Title: Homeobox protein Hox-B8 (HOXB8) in Homo sapiens

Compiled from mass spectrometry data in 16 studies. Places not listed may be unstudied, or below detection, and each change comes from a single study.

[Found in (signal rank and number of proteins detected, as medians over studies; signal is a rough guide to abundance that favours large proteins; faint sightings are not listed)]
• HCT116 cells — #4200 of 9000 (1 study)
• A375 cells — #4600 of 9000 (1 study)
• SNU-C5 cells — #4600 of 8000 (1 study)
• TT cells — #4700 of 8100 (1 study)
• SNU-C5 cells (Homo sapiens with Escherichia coli) — #5000 of 9100 (1 study)
• HEK293T cells — #4900 of 8200 (2 studies, 3600 to 6100)
• SU.86.86 cells — #5400 of 7900 (1 study)
• SW1463 cells — #5700 of 8600 (1 study)
• A549 cells (Homo sapiens with Influenza A virus) — #5800 of 8600 (1 study)
• PANC-1 cells — #5900 of 8600 (1 study)

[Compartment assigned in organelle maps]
• nucleus — NCI-H727 cells, HEK293 cells
• high-density nucleosol, including ribosome — HCC827 cells

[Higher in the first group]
• human JMSU1 bladder cancer cells; erdafitinib-resistant vs parental: 2-fold (n=3)

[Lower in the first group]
• cultured human cells; covalent PIN1 inhibitor CL41 vs DMSO: 2.6-fold (n=2)
• cultured human cells; covalent PIN1 inhibitor CL71 vs DMSO: 2.5-fold (n=2)
• cultured human cells; covalent PIN1 inhibitor CL74 vs DMSO: 1.5-fold (n=2)
• human HEK293T cells; MLN4924 vs DMSO in cysteine-free medium: 1.5-fold (n=4)
• human NCI-H1944 lung adenocarcinoma cells; IFN-γ (24 h) vs no IFN-γ, both with PTP4A1 siRNA: 1.4-fold (n=3)
• human PANC-1 pancreatic cancer cells; PRLX-93936 (500 nM, 6 h) vs DMSO: 1.6-fold (n=2)
• human PANC-1 pancreatic cancer cells; PRLX-93936 (500 nM, 10 h) vs DMSO: 2.1-fold (n=3)
• human PANC-1 pancreatic cancer cells; RMC-7977 (168 h) vs DMSO: 3.3-fold (n=3)
• human SKOV3-IP1 ovarian cancer cells; 500 nM decitabine vs untreated: quantified only in control (n=3)

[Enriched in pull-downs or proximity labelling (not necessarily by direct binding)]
• anti-GFP pull-downs from human HEK293 cells; GFP-NRBP1 pull-down vs wild-type cells (no GFP), untreated: 3.4-fold (n=5, technical repeats)
• anti-GFP pull-downs from human HEK293 cells; GFP-NRBP1 pull-down vs wild-type cells (no GFP), both treated with 0.5 M sorbitol for 30 min: 3.3-fold (n=5, technical repeats)